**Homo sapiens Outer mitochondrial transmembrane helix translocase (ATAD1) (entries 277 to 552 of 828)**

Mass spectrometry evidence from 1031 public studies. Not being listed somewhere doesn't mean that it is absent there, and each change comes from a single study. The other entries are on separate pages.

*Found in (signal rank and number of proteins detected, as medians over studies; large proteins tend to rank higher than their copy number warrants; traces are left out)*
* HSC-6 cells  rank 1600 of 3200 (1 study)
* EOL-1 cells  rank 2100 of 5900 (1 study)
* ovarian tumor  rank 2300 of 7300 (3 studies, 1800 to 2700)
* cerebellum  rank 1700 of 3700 (3 studies, 1700 to 1900)
* cultured adipocytes  rank 2100 of 6000 (1 study)
* hepatocyte-like cells  rank 1600 of 3300 (1 study)
* aortic smooth muscle cells  rank 2000 of 5300 (1 study)
* A2780 cells  rank 2300 of 7300 (3 studies, 1500 to 3400)
* SW620 cells  rank 2200 of 6700 (4 studies, 1500 to 2800)
* pancreatic cancer cells  rank 2200 of 6300 (3 studies, 2100 to 3200)
* thoracic aorta  rank 2300 of 6800 (1 study)
* BPH1 cells  rank 1100 of 1600 (1 study)
* midbrain organoids  rank 1800 of 4400 (2 studies, 1400 to 2300)
* Panc 10.05 cells  rank 2000 of 5500 (1 study)
* tumor pericytes  rank 2100 of 5600 (1 study)
* ACH-3P cells  rank 1400 of 2600 (1 study)
* OCI-AML2 cells  rank 2000 of 5200 (2 studies, 1800 to 2200)
* HFF-1 cells (Homo sapiens with Human betaherpesvirus 5)  rank 2000 of 5100 (1 study)
* cerebral cortex  rank 2100 of 5500 (4 studies, 2000 to 3500)
* germinal vesicle oocytes  rank 2200 of 6000 (1 study)
* MIA PaCa-2 cells  rank 2200 of 6100 (8 studies, middle half 2000 to 2300)
* HaCaT cells (Homo sapiens with Human alphaherpesvirus 1)  rank 2100 of 5800 (1 study)
* OE33 cells  rank 1900 of 4600 (2 studies, 1800 to 1900)
* THP-1 macrophages  rank 2100 of 5500 (7 studies, 1300 to 2600)
* OCI-AML3 cells  rank 1800 of 4300 (3 studies, 1800 to 2200)
* hippocampus  rank 1800 of 4200 (3 studies, 1800 to 2200)
* brain  rank 2000 of 4900 (4 studies, 1100 to 2500)
* pluripotent stem cell-derived neurons  rank 1800 of 4100 (1 study)
* acute myeloid leukemia cells  rank 1800 of 4300 (1 study)
* iPSC-derived microglia  rank 2300 of 6700 (2 studies, 1900 to 2700)
* neural progenitor cells  rank 2400 of 7500 (2 studies, 1300 to 3500)
* HL-60 cells  rank 2100 of 5500 (4 studies, 1200 to 3500)
* MOLM-13 cells  rank 2200 of 5800 (3 studies, 1700 to 2200)
* A549 cells  rank 2300 of 6500 (23 studies, middle half 2000 to 2600)
* HT-29 cells  rank 2600 of 8300 (4 studies, 2300 to 3600)
* iPSC-derived midbrain progenitor cells  rank 2300 of 6700 (1 study)
* hepatocytes  rank 1800 of 3800 (6 studies, 1400 to 2300)
* ovarian clear cell carcinoma cells  rank 2200 of 6100 (1 study)
* iPS cells  rank 1800 of 3800 (4 studies, 1700 to 2200)
* bone marrow plasma cells  rank 2000 of 4900 (2 studies, 1900 to 2200)
* LM3 cells  rank 2100 of 5300 (1 study)
* retinal pigment epithelium  rank 2400 of 7100 (1 study)
* U251 cells  rank 2100 of 5400 (3 studies, 1900 to 4600)
* VM-Cub-1 cells  rank 1400 of 2400 (1 study)
* ABC-1 cells  rank 1700 of 3300 (1 study)
* Caco-2 cells (Homo sapiens with Severe acute respiratory syndrome coronavirus 2)  rank 2100 of 5100 (4 studies, 1300 to 3000)
* naive T cells  rank 2100 of 5400 (1 study)
* cancer cell lines  rank 2400 of 6900 (2 studies, 1800 to 3100)
* HEL cells  rank 2200 of 5500 (1 study)
* NCI-H2030 cells  rank 2200 of 5600 (2 studies, 1900 to 2500)
* HT-1080 cells  rank 2100 of 5000 (5 studies, 1500 to 2700)
* U2OS cells  rank 2400 of 6600 (13 studies, middle half 2300 to 3000)
* UPMM3 cells  rank 1700 of 3200 (1 study)
* trophectoderm-like cells  rank 2700 of 8600 (1 study)
* C3A cells  rank 1700 of 3400 (1 study)
* NBL-S cells  rank 1800 of 3900 (1 study)
* PL-21 cells  rank 2200 of 5700 (1 study)
* MV4-11 cells  rank 2400 of 6300 (6 studies, 2000 to 4500)
* hepatocyte spheroids  rank 1700 of 3200 (3 studies, 1400 to 1900)
* MCF7-TR cells  rank 1700 of 3100 (1 study)
* jejunal enterocytes  rank 2300 of 6200 (1 study)
* Jurkat cells  rank 2400 of 6500 (13 studies, middle half 2100 to 3700)
* SCaBER cells  rank 2200 of 5400 (1 study)
* colon cancer cells  rank 2300 of 6100 (1 study)
* MO3.13 cells  rank 1500 of 2400 (2 studies, 1000 to 1900)
* DLD-1 cells  rank 1900 of 4200 (8 studies, middle half 1700 to 2100)
* SK-OV-3 cells  rank 2100 of 4800 (3 studies, 1600 to 2600)
* KARPAS-45 cells  rank 1700 of 3400 (1 study)
* osteoblasts  rank 2500 of 7100 (1 study)
* CHLA-266 cells  rank 1600 of 2700 (1 study)
* CD4+CCR6+ T cells  rank 2100 of 5000 (1 study)
* SUM159PT cells  rank 2300 of 5600 (5 studies, 1200 to 2400)
* brain organoids (Homo sapiens with Oropouche virus)  rank 2200 of 5200 (1 study)
* NCI-H1568 cells  rank 2600 of 7200 (1 study)
* A549 cells (Homo sapiens with Influenza A virus)  rank 2600 of 7100 (4 studies, 1900 to 3000)
* RS4;11 cells  rank 2300 of 5800 (1 study)
* meibomian gland carcinoma cells  rank 1900 of 3800 (1 study)
* SF188 cells  rank 1600 of 2800 (1 study)
* U-87 MG cells  rank 2700 of 7900 (2 studies, 2000 to 3400)
* primary hepatocytes  rank 2200 of 5400 (2 studies, 2000 to 2500)
* HPNE cells  rank 2200 of 4900 (1 study)
* MEL202 R625G-DEG cells  rank 2700 of 7900 (1 study)
* HFFF-TERT fibroblasts (Homo sapiens with Human betaherpesvirus 5)  rank 2600 of 7000 (2 studies, 1600 to 3500)
* 1321N1 cells  rank 3200 of 11000 (1 study)
* LGG275 astrocytoma cells  rank 2200 of 5300 (1 study)
* blood outgrowth endothelial cells  rank 2800 of 8300 (1 study)
* skin fibroblasts  rank 2200 of 5100 (4 studies, 1700 to 4200)
* lung tumor  rank 2500 of 6600 (3 studies, 1900 to 3500)
* pancreatic duct-like organoids  rank 2200 of 5200 (2 studies, 1900 to 2500)
* SK-N-SH cells (Homo sapiens with Severe acute respiratory syndrome coronavirus 2)  rank 2100 of 4600 (1 study)
* UPMM2 cells  rank 1700 of 3000 (1 study)
* pancreatic tumor epithelium  rank 1700 of 3200 (1 study)
* colon mucosa  rank 2100 of 4600 (2 studies, 2000 to 2200)
* iPSC-derived cardiomyocyte differentiation culture  rank 2100 of 4400 (1 study)
* MDA-MB-231 cells  rank 2200 of 4900 (29 studies, middle half 1500 to 2400)
* colorectal tumor  rank 2400 of 6100 (3 studies, 1300 to 2700)
* AC16 cells  rank 2500 of 6500 (2 studies, 1900 to 3100)
* SW1710 cells  rank 1600 of 2500 (1 study)
* cardiac endothelial cells  rank 2900 of 8400 (1 study)
* kidney organoids  rank 2000 of 4200 (1 study)
* BT12 cells  rank 1500 of 2400 (1 study)
* exocrine pancreas  rank 2400 of 5800 (2 studies, 1000 to 3800)
* breast tumor  rank 2100 of 4600 (1 study)
* BT-549 cells  rank 2600 of 7000 (3 studies, 1800 to 2700)
* SK-N-BE(2)-C cells  rank 2200 of 4700 (1 study)
* amniotic fluid cells  rank 1600 of 2700 (1 study)
* U-937 cells  rank 2500 of 6400 (3 studies, 2300 to 3000)
* placental villi  rank 1800 of 3200 (1 study)
* H226 cells  rank 1800 of 3100 (1 study)
* HK-2 cells  rank 2200 of 4600 (2 studies, 2000 to 2300)
* Ramos cells  rank 2300 of 5400 (4 studies, 1500 to 2600)
* NCI-H929 cells  rank 2900 of 8500 (1 study)
* blood platelets  rank 2000 of 4100 (1 study)
* pleura  rank 2400 of 5500 (1 study)
* intestinal epithelial cell monolayers  rank 2400 of 5500 (1 study)
* LNCaP cells  rank 2600 of 6400 (4 studies, 1900 to 3900)
* LS180 cells  rank 3300 of 11000 (1 study)
* liver  rank 2200 of 4800 (17 studies, middle half 1800 to 2400)
* RKO cells  rank 2400 of 5600 (8 studies, middle half 2100 to 3600)
* LS1034 cells  rank 2800 of 7900 (1 study)
* BT40 cells  rank 2200 of 4600 (1 study)
* RPTEC/TERT1 cells  rank 2000 of 4000 (1 study)
* placental villi (Homo sapiens with Zika virus)  rank 1800 of 3200 (1 study)
* Ishikawa cells  rank 2400 of 5400 (2 studies, 1800 to 2900)
* Calu-3 cells (Homo sapiens with Severe acute respiratory syndrome coronavirus 2)  rank 2800 of 7400 (3 studies, 2400 to 3000)
* LN-229 cells  rank 1700 of 2900 (1 study)
* Caco-2 cells  rank 2300 of 4900 (4 studies, 1600 to 3100)
* Calu-3 cells  rank 2800 of 7400 (2 studies, 2700 to 2800)
* Purkinje cells  rank 1900 of 3400 (1 study)
* T cells  rank 2000 of 4000 (5 studies, 1600 to 2600)
* EGI-1 cells  rank 2500 of 5800 (1 study)
* TIG-3 cells  rank 2600 of 6700 (1 study)
* WM239A cells  rank 2700 of 7200 (1 study)
* hepatic progenitor cells  rank 1900 of 3400 (1 study)
* HepaRG cells  rank 1600 of 2400 (1 study)
* podocytes  rank 1700 of 2900 (1 study)
* MCF-7 cells  rank 2600 of 6400 (20 studies, middle half 2200 to 2800)
* A549 cells (Homo sapiens with Influenza B virus)  rank 2400 of 5300 (1 study)
* VL-17A cells  rank 2500 of 6100 (1 study)
* subcutaneous adipose tissue  rank 2200 of 4800 (2 studies, 2000 to 2500)
* LUHMES cells  rank 2200 of 4700 (2 studies, 2200 to 2300)
* mesenchymal stem cells  rank 2300 of 4800 (4 studies, 1300 to 3000)
* SW480 cells  rank 2700 of 6700 (8 studies, middle half 2500 to 2800)
* SW480 and SW620 cells  rank 2000 of 3700 (1 study)
* HMC3 cells  rank 2900 of 8100 (2 studies, 2200 to 3700)
* platelets  rank 2000 of 3800 (2 studies, 1400 to 2600)
* SK-N-BE(2) cells  rank 2600 of 6600 (2 studies, 1600 to 3700)
* MDA-MB-468 cells  rank 2600 of 6200 (4 studies, 1100 to 2800)
* pancreatic neuroendocrine neoplasm  rank 2700 of 7000 (1 study)
* lung endothelial cells  rank 3000 of 8500 (1 study)
* cancer-associated fibroblasts  rank 2700 of 6700 (2 studies, 2000 to 3300)
* stem cell-derived cardiomyocyte aggregates  rank 2100 of 4000 (1 study)
* skin organoid epidermis  rank 2800 of 7100 (1 study)
* nasal epithelium ALI culture  rank 2200 of 4300 (1 study)
* Ewing sarcoma xenograft tumors (Homo sapiens with Mus musculus)  rank 2500 of 5600 (1 study)
* IMR-32 cells  rank 1900 of 3200 (1 study)
* kidney endothelial cells  rank 3000 of 8500 (1 study)
* Huh7 cells (Homo sapiens with SARS coronavirus)  rank 2700 of 6500 (1 study)
* OMM2.3 cells  rank 1900 of 3300 (1 study)
* glioblastoma cells  rank 2400 of 5400 (4 studies, 1500 to 3000)
* ReN-derived astrocytes  rank 1600 of 2300 (1 study)
* keratinocytes  rank 2100 of 4100 (6 studies, 1400 to 2800)
* LPS141 cells  rank 2700 of 6600 (1 study)
* HSB-2 cells  rank 1900 of 3300 (1 study)
* nasal epithelium ALI culture (Homo sapiens with Severe acute respiratory syndrome coronavirus 2)  rank 2200 of 4300 (1 study)
* liver endothelial cells  rank 3100 of 8400 (1 study)
* 451Lu cells  rank 2100 of 4000 (1 study)
* stem cell-derived islets  rank 2300 of 4700 (1 study)
* PEER cells  rank 2000 of 3400 (1 study)
* JeKo-1 cells  rank 2500 of 5500 (1 study)
* KGN cells  rank 2300 of 4600 (2 studies, 2100 to 2400)
* organotypic epidermis  rank 2800 of 6700 (1 study)
* NCI-H1650 cells  rank 2000 of 3300 (1 study)
* U1 cells (Homo sapiens with Human immunodeficiency virus 1)  rank 2700 of 6400 (1 study)
* endothelial colony forming cells  rank 3100 of 8300 (1 study)
* BxPC-3 cells  rank 2000 of 3400 (2 studies)
* WM-266-4 cells  rank 1700 of 2500 (1 study)
* iris  rank 1800 of 2800 (1 study)
* bladder cancer cell lines  rank 2400 of 4900 (1 study)
* lung  rank 3200 of 8800 (3 studies, 2700 to 3700)
* OECM-1 cells  rank 2800 of 6700 (1 study)
* OVCAR-8 cells  rank 2800 of 6600 (1 study)
* MOLT-4 cells  rank 2600 of 5600 (2 studies, 1700 to 3400)
* DAOY cells  rank 2600 of 5900 (2 studies, 2500 to 2800)
* pancreas  rank 2700 of 6300 (2 studies, 2400 to 3100)
* synovial fibroblasts  rank 2600 of 6000 (1 study)
* luminal progenitor cells  rank 2600 of 5800 (1 study)
* MKL-1 cells (Homo sapiens with Merkel cell polyomavirus)  rank 2200 of 3900 (1 study)
* colon goblet cells  rank 2800 of 6800 (1 study)
* peripheral blood leukocytes  rank 2200 of 4100 (1 study)
* skin  rank 2500 of 5300 (2 studies, 1800 to 3300)
* peripheral blood leukemia cells  rank 2600 of 5600 (3 studies, 2300 to 2900)
* A-498 cells  rank 3000 of 7400 (1 study)
* P12-ICHIKAWA cells  rank 2000 of 3300 (1 study)
* RMG-1 cells  rank 1800 of 2500 (1 study)
* SK-MEL-28 cells  rank 3600 of 11000 (1 study)
* aortic endothelial cells  rank 3200 of 8600 (1 study)
* A431/CCKBR cells  rank 2100 of 3500 (1 study)
* DKFZ-BT40 cells  rank 2600 of 5600 (1 study)
* MM.1S cells  rank 2600 of 5600 (8 studies, middle half 2300 to 2800)
* synovial membrane  rank 2900 of 7000 (1 study)
* AML cells  rank 2700 of 5800 (4 studies, 1500 to 2900)
* RERF-LC-KJ cells  rank 2000 of 3300 (1 study)
* motor cortex  rank 2000 of 3000 (1 study)
* DKFZ-BT66 cells  rank 2700 of 5700 (1 study)
* frontal cortex  rank 2300 of 4100 (1 study)
* CCRF-CEM cells  rank 2100 of 3600 (1 study)
* adipocytes  rank 2200 of 3700 (2 studies, 1600 to 2700)
* RC-K8 cells  rank 3200 of 7800 (1 study)
* CD34+ hematopoietic stem/progenitor cells  rank 3000 of 7000 (1 study)
* brown adipocytes  rank 2000 of 3100 (1 study)
* NCI-H1975 cells  rank 3200 of 7900 (1 study)
* colon organoids  rank 2600 of 5400 (2 studies, 2200 to 3100)
* TEX cells  rank 3000 of 6800 (1 study)
* teratoma  rank 2100 of 3400 (1 study)
* coronary artery smooth muscle cells  rank 2200 of 3700 (2 studies, 2100 to 2300)
* Hs 578T cells  rank 2800 of 5800 (1 study)
* K029A cells  rank 2900 of 6600 (1 study)
* peripheral blood AML blasts  rank 2700 of 5500 (1 study)
* breast  rank 2900 of 6600 (2 studies, 2600 to 3300)
* C-28/I2 cells  rank 2200 of 3800 (1 study)
* dermal fibroblasts  rank 2800 of 5800 (7 studies, 1900 to 3600)
* brain endothelial cells  rank 3400 of 8500 (1 study)
* testis  rank 2800 of 5700 (1 study)
* WaGa cells (Homo sapiens with Merkel cell polyomavirus)  rank 2400 of 4200 (1 study)
* iPSC-derived retinal pigment epithelium  rank 3200 of 7600 (1 study)
* HFFF-TERT fibroblasts (Homo sapiens with Vaccinia virus)  rank 3100 of 6900 (2 studies, 2800 to 3300)
* head and neck squamous cell carcinoma tumor  rank 3500 of 9200 (1 study)
* HEK293T cells (Homo sapiens with Severe acute respiratory syndrome coronavirus 2)  rank 2700 of 5200 (1 study)
* stem cell-derived cerebral organoids  rank 2800 of 5600 (1 study)
* HFF-1 cells  rank 2500 of 4700 (4 studies, 2100 to 3100)
* JJN-3 cells  rank 3400 of 8400 (1 study)
* ACHN cells  rank 2200 of 3400 (1 study)
* HepAD38 cells  rank 2500 of 4400 (1 study)
* GAMG cells  rank 3100 of 7000 (2 studies, 2400 to 3800)
* HFFF-TERT fibroblasts  rank 3100 of 6900 (2 studies, 2700 to 3400)
* jejunal mucosa  rank 3000 of 6400 (1 study)
* SCC13 cells  rank 2500 of 4400 (1 study)
* ARPE-19 cells  rank 3000 of 6600 (2 studies, 2700 to 3400)
* cultured breast cell line  rank 3100 of 6900 (1 study)
* temporal lobe  rank 2300 of 3800 (1 study)
* Caki-1 cells  rank 2200 of 3400 (1 study)
* intracellular in epithelial cells (Pseudomonas aeruginosa with Homo sapiens)  rank 2400 of 4200 (1 study)
* ALL-SIL cells  rank 2200 of 3300 (1 study)
* hESC-derived organoids  rank 3200 of 7200 (1 study)
* Huh7 cells (Homo sapiens with MERS coronavirus)  rank 3100 of 6900 (1 study)
* monocyte-derived macrophages  rank 2900 of 5700 (6 studies, 1200 to 3700)
* PeTa cells  rank 2300 of 3700 (1 study)
* HK-2 cells (Homo sapiens with Severe acute respiratory syndrome coronavirus 2)  rank 2500 of 4300 (1 study)
* embryoid bodies  rank 3200 of 7200 (1 study)
* olfactory mucosa  rank 2200 of 3300 (1 study)
* memory T cells  rank 2900 of 5500 (1 study)
* Huh7 xenograft tumor (Homo sapiens with Mus musculus)  rank 2600 of 4400 (1 study)
* THP-1 cells (Homo sapiens with Mycobacterium marinum)  rank 2100 of 3100 (1 study)
* pancreatic tumor  rank 3500 of 8200 (2 studies, 3400 to 3600)
* SK-BR-3 cells  rank 2900 of 5700 (2 studies, 1900 to 4000)
* sensorimotor cortex  rank 2200 of 3200 (1 study)
* parietal cortex  rank 2400 of 3700 (1 study)
* HLE-B3 cells  rank 2600 of 4600 (1 study)
* BLM cells  rank 3400 of 7700 (1 study)
* articular chondrocytes  rank 3300 of 7200 (1 study)
* melanoma  rank 3300 of 7300 (1 study)
* colorectal adenoma  rank 2800 of 5200 (2 studies, 2500 to 3200)
* urothelial tumor cells  rank 2400 of 3700 (1 study)
* esophagus  rank 3000 of 5900 (2 studies, 2200 to 3900)
* pancreatic islets  rank 3000 of 5800 (2 studies, 2800 to 3200)
* BT-20 cells  rank 3500 of 8100 (1 study)
* myoblasts (Homo sapiens with Zika virus)  rank 2200 of 3300 (1 study)
* colorectal cancer organoids  rank 3100 of 6300 (2 studies, 3100 to 3200)
* myoblasts  rank 2300 of 3400 (1 study)
* MOLT-16 cells  rank 2300 of 3400 (1 study)
* K562 cells  rank 3300 of 6900 (16 studies, middle half 3000 to 3600)
* peripheral blood mononuclear cells  rank 3100 of 6100 (4 studies, 2300 to 3700)
* foreskin fibroblasts  rank 3400 of 7200 (1 study)
* SK-MEL-147 cells  rank 3600 of 8000 (1 study)
* HCCLM3 cells  rank 3100 of 5800 (1 study)